**LOC107919774 Late embryogenesis abundant protein, group 3, Gossypium hirsutum**

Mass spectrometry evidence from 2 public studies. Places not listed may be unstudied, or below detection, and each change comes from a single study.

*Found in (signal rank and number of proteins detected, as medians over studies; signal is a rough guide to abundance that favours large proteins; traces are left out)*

- mature pollen | #510 of 4400 (1 study)
- pollen | #530 of 810 (1 study)
- pollen, binucleate microspore stage | #3000 of 4500 (1 study)